# Proteome of Cryptococcus neoformans reference strain KN99α grown in YPD broth (rows 1–275 of 4400)

Cryptococcus neoformans var. grubii (serotype A) is an encapsulated yeast that infects the lungs and can spread to the brain, causing cryptococcosis, a leading cause of death in people with HIV. KN99α is a widely used laboratory reference strain derived from the clinical isolate H99. Here, yeast cells were grown overnight in rich YPD medium at 30 °C, washed, and lysed whole for label-free proteomics.

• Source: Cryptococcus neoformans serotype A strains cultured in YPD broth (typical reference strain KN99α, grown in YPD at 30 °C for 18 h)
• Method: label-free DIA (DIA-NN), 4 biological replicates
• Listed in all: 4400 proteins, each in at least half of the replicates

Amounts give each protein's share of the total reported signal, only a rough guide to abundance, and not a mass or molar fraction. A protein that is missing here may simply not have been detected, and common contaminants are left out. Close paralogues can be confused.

| rank | gene | protein id | name | share (ppm) |
| --- | --- | --- | --- | --- |
| 1 | CNAG_06125 | J9W2J0 | Elongation factor 1-alpha | 16000 |
| 2 | CNAG_03143 | J9VUT1 | Uncharacterized protein | 15000 |
| 3 | CNAG_01446 | J9VJQ8 | Heat shock protein 9/12 | 13000 |
| 4 | CNAG_05683 | J9VRI4 | Uncharacterized protein | 13000 |
| 5 | CNAG_00655 | J9VJJ1 | Large subunit acidic ribosomal protein P1 | 12000 |
| 6 | CNAG_07745 | J9VTL4 | alcohol dehydrogenase | 10000 |
| 7 | FRR1 | O94746 | FK506-binding protein 1 | 9200 |
| 8 | CNAG_06699 | J9VRH1 | Glyceraldehyde-3-phosphate dehydrogenase | 7600 |
| 9 | CNAG_06101 | J9VY34 | ADP/ATP translocase | 7400 |
| 10 | CNAG_03058 | J9VGW0 | CsbD-like domain-containing protein | 7300 |
| 11 | CNAG_01735 | J9VU31 | Uncharacterized protein | 7300 |
| 12 | CNAG_01984 | J9VV89 | Transaldolase | 6900 |
| 13 | CNAG_03621 | J9VKI3 | Peptidyl-prolyl cis-trans isomerase | 6500 |
| 14 | CNAG_04659 | J9VTH3 | Pyruvate decarboxylase | 6400 |
| 15 | CNAG_04105 | J9VYN0 | Uncharacterized protein | 6300 |
| 16 | CNAG_05167 | J9VJ23 | SMP domain-containing protein | 6300 |
| 17 | CNAG_05918 | J9VPP7 | ATP synthase subunit beta | 6000 |
| 18 | CNAG_03303 | J9VVA3 | 40S ribosomal protein S27 | 6000 |
| 19 | CNAG_07561 | J9VI11 | 6-phosphogluconate dehydrogenase, decarboxylating | 5800 |
| 20 | CNAG_02974 | J9VHP1 | Voltage-dependent anion channel protein 2 | 5800 |
| 21 | CNAG_02801 | J9VKF2 | Thioredoxin | 5700 |
| 22 | CNAG_06576 | J9VN13 | Allergen | 5700 |
| 23 | CNAG_05750 | J9VP88 | ATP synthase subunit alpha | 5600 |
| 24 | CNAG_03482 | J9VQF1 | thioredoxin-dependent peroxiredoxin | 5300 |
| 25 | CNAG_04883 | J9VXH5 | Small subunit ribosomal protein S18 | 5300 |
| 26 | CNAG_02714 | J9VQK8 | Elongation factor 1-beta | 5200 |
| 27 | CNAG_06767 | J9VG09 | ATP synthase subunit delta, mitochondrial | 5100 |
| 28 | CNAG_02331 | J9VMN2 | Small subunit ribosomal protein S9 | 5100 |
| 29 | CNAG_01464 | J9VW78 | nitric oxide dioxygenase | 4800 |
| 30 | CNAG_06840 | J9VJJ6 | Elongation factor 2 | 4800 |
| 31 | CNAG_06095 | J9W2G5 | Large subunit ribosomal protein L13e | 4500 |
| 32 | CNAG_03780 | J9VFY8 | Small subunit ribosomal protein S16 | 4300 |
| 33 | CNAG_03000 | J9VH03 | Small subunit ribosomal protein S19e | 4300 |
| 34 | CNAG_06923 | J9VR37 | Phosphoketolase | 4200 |
| 35 | CNAG_00334 | J9VEL7 | non-chaperonin molecular chaperone ATPase | 4200 |
| 36 | CNAG_03007 | J9VPP8 | CipC protein | 4200 |
| 37 | CNAG_02182 | J9VN11 | D-lactaldehyde dehydrogenase | 4100 |
| 38 | CNAG_01558 | J9VU15 | Chlorophyll synthesis pathway protein BchC | 4100 |
| 39 | CNAG_01896 | J9VUF9 | Alcohol dehydrogenase (NADP ) | 4100 |
| 40 | SSA1 | J9VZ70 | Transcriptional coregulator SSA1 | 4000 |
| 41 | CNAG_06075 | J9W025 | Ribosome maturation protein SDO1/SBDS N-terminal domain-containing protein | 3800 |
| 42 | CNAG_04799 | J9VSL1 | Large subunit ribosomal protein L14e | 3800 |
| 43 | CNAG_02330 | J9VSC4 | Large subunit ribosomal protein L21e | 3800 |
| 44 | CNAG_00116 | J9VD88 | 40S ribosomal protein S3 | 3800 |
| 45 | CNAG_04726 | J9VTC1 | 60S ribosomal protein L20 | 3800 |
| 46 | CNAG_05465 | J9W3X8 | Guanine nucleotide-binding protein subunit beta-like protein | 3800 |
| 47 | CNAG_03198 | J9VXL7 | 40S ribosomal protein S8 | 3700 |
| 48 | CNAG_00771 | J9VF13 | Large subunit ribosomal protein L29 | 3600 |
| 49 | CNAG_06150 | J9VVA4 | Hsp90-like protein | 3500 |
| 50 | CNAG_06377 | J9W358 | Solute carrier family 25 (Mitochondrial phosphate transporter), member 3 | 3500 |
| 51 | CNAG_00806 | J9VF41 | ATPase inhibitor, mitochondrial | 3500 |
| 52 | CNAG_05235 | J9VS17 | Protein BMH2 | 3400 |
| 53 | CNAG_03225 | J9VXN5 | Malate dehydrogenase | 3400 |
| 54 | CNAG_06447 | J9VZ02 | Large subunit ribosomal protein L22 | 3400 |
| 55 | CNAG_00626 | J9VJG7 | Uncharacterized protein | 3400 |
| 56 | CNAG_06745 | J9VMZ0 | Histone H3 | 3300 |
| 57 | SOD2 | J9VWW9 | Superoxide dismutase [Mn], mitochondrial | 3300 |
| 58 | CNAG_04011 | J9VJC5 | Large subunit ribosomal protein L37a | 3300 |
| 59 | CNAG_06770 | J9VI18 | Fructose-bisphosphate aldolase | 3200 |
| 60 | CNAG_03283 | J9VQI0 | Large subunit ribosomal protein L24e | 3200 |
| 61 | CNAG_04762 | J9W0B1 | Large subunit ribosomal protein L4e | 3200 |
| 62 | CNAG_00656 | J9VM66 | Large subunit ribosomal protein L7e | 3100 |
| 63 | CNAG_00417 | J9VLI9 | Elongation factor 1-gamma | 3100 |
| 64 | CNAG_04021 | J9VPA5 | Large subunit ribosomal protein L24 | 3100 |
| 65 | CNAG_03747 | J9VFV3 | Large subunit ribosomal protein L27Ae | 3100 |
| 66 | CNAG_00640 | J9VF99 | 40S ribosomal protein S4 | 3000 |
| 67 | CNAG_04445 | J9VZI7 | 40S ribosomal protein S7 | 3000 |
| 68 | CNAG_00370 | J9VLE6 | Polyubiquitin | 3000 |
| 69 | CNAG_00061 | J9VHV5 | Citrate synthase | 3000 |
| 70 | CNAG_03577 | J9VVZ9 | 60S acidic ribosomal protein P0 | 2900 |
| 71 | CNAG_01428 | J9VQ24 | Eukaryotic translation initiation factor 5A | 2900 |
| 72 | CNAG_03861 | J9VIW7 | Cytochrome c oxidase subunit 6, mitochondrial | 2900 |
| 73 | CNAG_03072 | J9VGV0 | phosphopyruvate hydratase | 2900 |
| 74 | RPS1 | J9VLP5 | Small ribosomal subunit protein eS1 | 2900 |
| 75 | CNAG_02843 | J9VQ69 | RRM domain-containing protein | 2800 |
| 76 | CNAG_05762 | J9VNN9 | Large subunit acidic ribosomal protein P2 | 2800 |
| 77 | CNAG_00984 | J9VLN0 | Glucose and ribitol dehydrogenase | 2800 |
| 78 | COII | Q85SZ4 | Cytochrome c oxidase subunit 2 | 2800 |
| 79 | CNAG_03739 | J9VKV8 | Large subunit ribosomal protein L10-like | 2800 |
| 80 | RPS0 | J9VYP1 | Small ribosomal subunit protein uS2 | 2700 |
| 81 | CNAG_03891 | J9VJ21 | Hsp60-like protein | 2700 |
| 82 | CNAG_00483 | P48465 | Actin | 2700 |
| 83 | CNAG_03892 | J9VGA5 | Chaperonin GroES | 2600 |
| 84 | CNAG_00703 | J9VFG4 | Large subunit ribosomal protein L31e | 2600 |
| 85 | CNAG_01890 | J9VXF1 | 5-methyltetrahydropteroyltriglutamate--homocysteine S-methyltransferase | 2600 |
| 86 | CNAG_06746 | J9VKB8 | Histone H2B | 2600 |
| 87 | CNAG_05555 | J9VX05 | 60S ribosomal protein L8 | 2500 |
| 88 | CNAG_01884 | J9VXE8 | Large subunit ribosomal protein L3 | 2500 |
| 89 | CNAG_03358 | J9VQN8 | Phosphoglycerate kinase | 2400 |
| 90 | CNAG_07839 | J9VV50 | Large subunit ribosomal protein L11 | 2400 |
| 91 | CNAG_06605 | J9VW40 | Small subunit ribosomal protein S2 | 2400 |
| 92 | CNAG_05725 | J9VP67 | Ketol-acid reductoisomerase, mitochondrial | 2400 |
| 93 | CNAG_01137 | J9VL89 | Aconitate hydratase, mitochondrial | 2400 |
| 94 | CNAG_02943 | T2BN71 | Cytoplasmic protein, variant | 2400 |
| 95 | CNAG_05199 | J9VPF5 | Chaperone DnaK | 2400 |
| 96 | CNAG_02928 | J9VMD3 | Large subunit ribosomal protein L5e | 2300 |
| 97 | CNAG_06747 | J9VG26 | Histone H2A | 2300 |
| 98 | CNAG_03053 | J9VGW3 | Large subunit ribosomal protein L23 | 2300 |
| 99 | CNAG_02144 | J9VQI1 | Ribosomal protein | 2300 |
| 100 | CNAG_03322 | J9VQK9 | UDP-glucuronic acid decarboxylase 1 | 2300 |
| 101 | CNAG_06400 | J9VWK6 | Plasma membrane ATPase | 2300 |
| 102 | CNAG_03049 | J9VJP0 | Ubiquitin-like domain-containing protein | 2200 |
| 103 | CNAG_04066 | J9VJH1 | Endoribonuclease L-PSP | 2200 |
| 104 | CNAG_01586 | J9VWJ8 | ATP synthase subunit 4 | 2200 |
| 105 | CNAG_06109 | J9W049 | Dehydrin | 2100 |
| 106 | CNAG_06453 | J9VW34 | Benzodiazapine receptor | 2100 |
| 107 | CNAG_01153 | J9VKK2 | Small subunit ribosomal protein S13e | 2100 |
| 108 | CNAG_01951 | J9VXK6 | Small subunit ribosomal protein S22-A | 2100 |
| 109 | CNAG_01102 | J9VR10 | Oxidoreductase | 2100 |
| 110 | CNAG_06811 | J9VK98 | Large ribosomal subunit protein eL22 | 2100 |
| 111 | CNAG_01990 | J9VZS2 | Small subunit ribosomal protein S5 | 2100 |
| 112 | CNAG_01047 | J9VTQ3 | CND01770-like protein | 2000 |
| 113 | CNAG_01976 | J9W225 | Large subunit ribosomal protein L23 | 2000 |
| 114 | CNAG_01628 | J9VU89 | Small subunit ribosomal protein S20 | 2000 |
| 115 | CNAG_03983 | J9VH48 | Oxidoreductase | 2000 |
| 116 | CNAG_01300 | J9VK51 | 40S ribosomal protein S21 | 2000 |
| 117 | CNAG_06113 | J9VV35 | Hyaluronan/mRNA-binding protein domain-containing protein | 2000 |
| 118 | CNAG_00785 | J9VHS2 | ATP-dependent RNA helicase eIF4A | 2000 |
| 119 | CNAG_04601 | J9VY95 | Serine hydroxymethyltransferase | 1900 |
| 120 | CNAG_01170 | J9VTE3 | Small subunit ribosomal protein S17 | 1900 |
| 121 | CNAG_07445 | J9VL23 | Transketolase | 1900 |
| 122 | CNAG_05939 | J9VPR5 | Uncharacterized protein | 1800 |
| 123 | CNAG_02234 | J9VSJ2 | 60S ribosomal protein L6 | 1800 |
| 124 | CNAG_04640 | J9W0K1 | ATP-citrate synthase | 1800 |
| 125 | CNAG_06900 | J9VL33 | phosphoglycerate mutase (2,3-diphosphoglycerate-independent) | 1800 |
| 126 | CNAG_00034 | J9VDR3 | Large subunit ribosomal protein L9e | 1800 |
| 127 | CNAG_07765 | J9VUM8 | General stress protein FMN-binding split barrel domain-containing protein | 1800 |
| 128 | CNAG_06404 | J9VVZ2 | TNFR-Cys domain-containing protein | 1800 |
| 129 | CNAG_00992 | J9VTV3 | homocitrate synthase | 1700 |
| 130 | CNAG_02748 | J9VMZ2 | UTP--glucose-1-phosphate uridylyltransferase | 1700 |
| 131 | CNAG_01486 | J9VTA9 | Ribosomal protein L15 | 1700 |
| 132 | CNAG_00716 | J9VHI6 | Cytochrome c | 1700 |
| 133 | CNAG_01341 | J9VQA8 | Mannose-6-phosphate isomerase | 1700 |
| 134 | CNAG_02916 | J9VK09 | F-type H-transporting ATPase subunit F | 1700 |
| 135 | CNAG_03510 | J9VR33 | 60S ribosomal protein L36 | 1700 |
| 136 | CNAG_01120 | J9VNN1 | Acetyltransferase component of pyruvate dehydrogenase complex | 1700 |
| 137 | CNAG_00672 | J9VHE4 | Small subunit ribosomal protein S11 | 1700 |
| 138 | CNAG_06208 | J9W2T4 | Heat shock 70kDa protein 4 | 1600 |
| 139 | CNAG_01005 | J9VKY5 | Glutaredoxin | 1600 |
| 140 | CNAG_03114 | J9VQ02 | Inhibitor I9 domain-containing protein | 1600 |
| 141 | CNAG_01557 | J9VTH9 | Calmodulin | 1600 |
| 142 | CNAG_00821 | J9VF52 | Large ribosomal subunit protein eL34 | 1600 |
| 143 | CNAG_01991 | J9W241 | Cytochrome c oxidase subunit 4 | 1600 |
| 144 | CNAG_00819 | J9VMQ3 | 40S ribosomal protein S30 | 1600 |
| 145 | CNAG_03015 | J9VGY9 | Ribosomal protein L37 | 1600 |
| 146 | CNAG_00848 | J9VK61 | DUF6987 domain-containing protein | 1600 |
| 147 | CNAG_03507 | J9VYC1 | mitochondrial processing peptidase | 1600 |
| 148 | CNAG_06287 | J9VVN8 | Glutathione peroxidase | 1600 |
| 149 | CNAG_04969 | J9VR87 | UDP-glucose 6-dehydrogenase | 1500 |
| 150 | HAM1 | J9VVE7 | Putative cell signaling protein HAM1 | 1500 |
| 151 | CNAG_04985 | J9VRA3 | Nascent polypeptide-associated complex subunit alpha | 1500 |
| 152 | CNAG_00990 | J9VL03 | F-type H-transporting ATPase subunit H | 1500 |
| 153 | CNAG_07487 | J9VLM0 | ATP synthase subunit d, mitochondrial | 1500 |
| 154 | CNAG_01820 | J9VX99 | Pyruvate kinase | 1500 |
| 155 | CNAG_01204 | J9VQS6 | ATP synthase subunit 5, mitochondrial | 1500 |
| 156 | CNAG_06443 | J9VW24 | Endoplasmic reticulum chaperone BiP | 1500 |
| 157 | CNAG_07373 | J9VF80 | Carbamoyl-phosphate synthase, large subunit | 1500 |
| 158 | CNAG_02359 | J9VUU8 | 40S ribosomal protein S25 | 1500 |
| 159 | CNAG_03667 | J9VFN3 | Uncharacterized protein | 1400 |
| 160 | CNAG_00534 | J9VH15 | Uncharacterized protein | 1400 |
| 161 | CNAG_02257 | J9VQ82 | GTP-binding nuclear protein | 1400 |
| 162 | CNAG_02545 | J9VM09 | Inorganic pyrophosphatase | 1400 |
| 163 | CNAG_05904 | J9VUD6 | Small subunit ribosomal protein S14 | 1400 |
| 164 | CNAG_04068 | J9VHC1 | Large ribosomal subunit protein eL28 | 1400 |
| 165 | QCR2 | J9VPD8 | Cytochrome b-c1 complex subunit 2, mitochondrial | 1400 |
| 166 | CNAG_01152 | J9VL75 | 40S ribosomal protein S6 | 1400 |
| 167 | CNAG_00418 | J9VGS7 | S-adenosylmethionine synthase | 1400 |
| 168 | CNAG_00139 | J9VG04 | GST N-terminal domain-containing protein | 1400 |
| 169 | CNAG_02285 | J9VM42 | Nucleoside diphosphate kinase | 1300 |
| 170 | CNAG_05839 | J9VPH6 | Cytochrome c oxidase subunit | 1300 |
| 171 | CNAG_00866 | J9VRL7 | Transketolase | 1300 |
| 172 | CNAG_01761 | J9VZA0 | MARVEL domain-containing protein | 1300 |
| 173 | CNAG_00465 | J9VE62 | Uncharacterized protein | 1300 |
| 174 | CNAG_04189 | J9VU59 | Succinate dehydrogenase [ubiquinone] flavoprotein subunit, mitochondrial | 1300 |
| 175 | CNAG_06313 | J9W313 | phosphoglucomutase (alpha-D-glucose-1,6-bisphosphate-dependent) | 1300 |
| 176 | CNAG_00886 | J9VRJ9 | Adenosylhomocysteinase | 1300 |
| 177 | CNAG_00457 | J9VJ14 | Glutamine synthetase | 1300 |
| 178 | CNAG_02035 | J9VT31 | Triosephosphate isomerase | 1200 |
| 179 | CNAG_00930 | J9VRF4 | argininosuccinate synthase | 1200 |
| 180 | CNAG_00995 | J9VKZ3 | Meiotic recombination-related protein | 1200 |
| 181 | CNAG_02673 | J9VN50 | NAD dependent epimerase/dehydratase | 1200 |
| 182 | CNAG_07363 | J9VGW8 | isocitrate dehydrogenase (NAD(+)) | 1200 |
| 183 | CNAG_04441 | J9VUR9 | Polyadenylate-binding protein | 1200 |
| 184 | CNAG_03824 | J9VNQ3 | Solute carrier family 25 (Mitochondrial phosphate transporter), member 3 | 1100 |
| 185 | HAD1 | J9VX38 | Probable phosphatase HAD1 | 1100 |
| 186 | CNAG_06220 | J9VW33 | Allergen | 1100 |
| 187 | CNAG_04448 | J9VSC8 | Ribosomal protein L19 | 1100 |
| 188 | CNAG_02751 | J9VKJ7 | Short-chain dehydrogenase | 1100 |
| 189 | CNAG_05596 | J9W1Y7 | Nuclear transport factor 2 | 1100 |
| 190 | CNAG_00091 | J9VDW3 | Dehydrin | 1100 |
| 191 | CNAG_01480 | J9VTA4 | Large subunit ribosomal protein L12 | 1100 |
| 192 | CNAG_01648 | J9VUB1 | Histone H4 | 1100 |
| 193 | CNAG_02762 | J9VQH4 | F-type H-transporting ATPase subunit G | 1100 |
| 194 | CNAG_00935 | J9VRE8 | DNA-binding protein | 1100 |
| 195 | CNAG_06144 | J9W2K7 | Translationally-controlled tumor protein homolog | 1100 |
| 196 | CNAG_03948 | J9VH22 | NAD(P)H:quinone oxidoreductase, type IV | 1100 |
| 197 | CNAG_06231 | J9W0I6 | Large subunit ribosomal protein L13 | 1100 |
| 198 | CNAG_07032 | J9VWB4 | Peroxiredoxin 5, atypical 2-Cys peroxiredoxin | 1100 |
| 199 | CNAG_05909 | J9VUE0 | quinol--cytochrome-c reductase | 1100 |
| 200 | CNAG_03408 | J9VQ80 | Mitochondrial inner membrane protein | 1100 |
| 201 | CNAG_03596 | J9VKF8 | dihydrolipoyllysine-residue succinyltransferase | 1000 |
| 202 | CNAG_04082 | J9VGR3 | proline--tRNA ligase | 1000 |
| 203 | CNAG_06088 | J9W2G0 | Aspartate aminotransferase | 1000 |
| 204 | CNAG_04443 | J9VSC3 | Dienelactone hydrolase domain-containing protein | 1000 |
| 205 | CNAG_03266 | J9VPV1 | malate dehydrogenase | 1000 |
| 206 | CNAG_02722 | J9VHS0 | Aldose reductase | 1000 |
| 207 | CNAG_02485 | J9VRV1 | ATP synthase subunit gamma | 1000 |
| 208 | CNAG_03931 | J9VJ56 | Mitochondrial import receptor subunit TOM40 | 1000 |
| 209 | CNAG_07851 | J9VXW3 | Isocitrate dehydrogenase, NAD-dependent | 1000 |
| 210 | CNAG_00065 | J9VDT9 | Ran-binding protein 1 | 1000 |
| 211 | CNAG_05638 | J9W219 | Dienelactone hydrolase domain-containing protein | 1000 |
| 212 | CNAG_00605 | J9VM12 | Cytoplasmic protein | 1000 |
| 213 | CNAG_05462 | J9VWT4 | cytochrome-b5 reductase | 1000 |
| 214 | CNAG_00407 | J9VLH9 | Glyoxal oxidase | 1000 |
| 215 | CNAG_05602 | J9W469 | Multifunctional fusion protein | 990 |
| 216 | CNAG_04322 | J9VS14 | SMP domain-containing protein | 970 |
| 217 | CNAG_07004 | J9VKA9 | Dihydrolipoyl dehydrogenase | 950 |
| 218 | CNAG_03245 | J9VSV4 | Glucose-6-phosphate 1-dehydrogenase | 940 |
| 219 | CNAG_02418 | J9VPU9 | asparagine--tRNA ligase | 940 |
| 220 | CNAG_01813 | J9VZD5 | mannose-1-phosphate guanylyltransferase | 940 |
| 221 | CNAG_01745 | J9VU38 | Glycerol-3-phosphate dehydrogenase | 940 |
| 222 | CNAG_01577 | J9VTK1 | Glutamate dehydrogenase | 930 |
| 223 | CNAG_01492 | J9VTW1 | 6-phosphogluconate dehydrogenase NADP-binding domain-containing protein | 930 |
| 224 | CNAG_06666 | J9VRE2 | Alpha-1,4 glucan phosphorylase | 920 |
| 225 | CNAG_02100 | J9VSX5 | Fatty acid synthase subunit alpha, fungi type | 910 |
| 226 | TEF3 | J9VQZ9 | Elongation factor 3 | 900 |
| 227 | CNAG_03263 | J9VV75 | Elongation factor Tu | 900 |
| 228 | CNAG_05521 | J9VWX4 | Aldose reductase | 880 |
| 229 | CNAG_04637 | J9VTJ3 | Multiprotein-bridging factor 1 | 870 |
| 230 | CNAG_02754 | J9VID8 | 40S ribosomal protein S12 | 860 |
| 231 | CNAG_03725 | J9VII7 | dTDP-4-dehydrorhamnose reductase | 850 |
| 232 | CNAG_03629 | J9VFK3 | NADH dehydrogenase (Quinone), G subunit | 850 |
| 233 | AOX1 | Q8NKE2 | Alternative oxidase, mitochondrial | 850 |
| 234 | CNAG_05525 | J9VZT6 | 40S ribosomal protein S26 | 840 |
| 235 | CNAG_00684 | J9VFE2 | Ribulose-phosphate 3-epimerase | 840 |
| 236 | CNAG_05232 | J9VJ71 | Large subunit ribosomal protein L8 | 840 |
| 237 | CNAG_00788 | J9VK13 | NADH:ubiquinone reductase (non-electrogenic) | 840 |
| 238 | CNAG_05814 | J9VPF2 | Small subunit ribosomal protein S10e | 840 |
| 239 | CNAG_02335 | J9VSC0 | Sugar phosphate phosphatase | 830 |
| 240 | CNAG_00747 | J9VEX3 | Succinate--CoA ligase | 830 |
| 241 | CNAG_02692 | J9VN36 | Nitroreductase | 830 |
| 242 | CNAG_04609 | J9VW13 | Argonaute | 820 |
| 243 | CNAG_00686 | J9VM98 | Mitochondrial outer membrane protein OM14 C-terminal domain-containing protein | 820 |
| 244 | CNAG_06226 | J9W0I3 | NADH dehydrogenase (Ubiquinone) 1 alpha subcomplex 5 | 820 |
| 245 | CNAG_00237 | J9VG96 | 3-isopropylmalate dehydratase | 820 |
| 246 | CNAG_05753 | J9VRN8 | N-acetyl-gamma-glutamyl-phosphate reductase | 810 |
| 247 | CNAG_03627 | J9VN56 | Peptidyl-prolyl cis-trans isomerase | 810 |
| 248 | CNAG_01743 | J9W1J6 | Uncharacterized protein | 810 |
| 249 | SOD1 | J9VLJ9 | Superoxide dismutase [Cu-Zn] | 810 |
| 250 | CNAG_02338 | J9VQ17 | Cellular nucleic acid-binding protein | 800 |
| 251 | CNAG_04577 | J9W0Q9 | Nucleoside diphosphate kinase | 790 |
| 252 | CNAG_03674 | J9VKN8 | 2-oxoglutarate dehydrogenase, mitochondrial | 770 |
| 253 | CNAG_05260 | J9VJW5 | Glutamate decarboxylase | 770 |
| 254 | CNAG_03375 | J9VY09 | Succinate--CoA ligase | 770 |
| 255 | HVA1 | J9VKY2 | Putative primary metabolism protein HVA1 | 760 |
| 256 | CNAG_04168 | J9VRP1 | Histone H1 | 760 |
| 257 | CNAG_03916 | J9VJ43 | Glucose-6-phosphate isomerase | 760 |
| 258 | cyn1 | J9VK01 | Cyanate hydratase | 760 |
| 259 | CNAG_05068 | J9VIQ6 | GTP-binding protein ypt1 | 750 |
| 260 | CNAG_03705 | J9VND1 | Uncharacterized protein | 750 |
| 261 | CNAG_06489 | J9W3F0 | Adenosine kinase | 750 |
| 262 | CNAG_00581 | J9VH59 | Saccharopepsin | 740 |
| 263 | CNAG_03873 | J9VGU8 | SMP domain-containing protein | 740 |
| 264 | CNAG_04884 | J9VSU2 | Large ribosomal subunit protein eL42 | 730 |
| 265 | CNAG_07660 | J9VTB3 | Pyruvate dehydrogenase E1 component subunit alpha | 730 |
| 266 | CNAG_06866 | J9VK47 | Uncharacterized protein | 730 |
| 267 | CNAG_03226 | J9VST7 | Succinate dehydrogenase [ubiquinone] iron-sulfur subunit, mitochondrial | 730 |
| 268 | CNAG_03787 | J9VL11 | Tubulin alpha chain | 730 |
| 269 | CNAG_01753 | J9W1K2 | Uncharacterized protein | 730 |
| 270 | CNAG_00575 | J9VH55 | Catalase | 730 |
| 271 | CNAG_00019 | J9VD06 | Mitochondrial import inner membrane translocase subunit | 730 |
| 272 | CNAG_01846 | J9VXB8 | Flavoprotein | 730 |
| 273 | CNAG_01291 | J9VN29 | Nucleic acid-binding protein | 730 |
| 274 | CNAG_02994 | J9VHM5 | AMP-activated protein kinase glycogen-binding domain-containing protein | 730 |
| 275 | CNAG_04757 | J9W0B4 | Mitochondrial protein | 720 |

Translation elongation factor 1-alpha and many ribosomal proteins sit near the top, as expected for actively growing yeast. Fermentative and glycolytic enzymes are also prominent, including alcohol dehydrogenase, pyruvate decarboxylase and glyceraldehyde-3-phosphate dehydrogenase, along with the FK506-binding protein FRR1. Several of the most abundant proteins are still uncharacterized.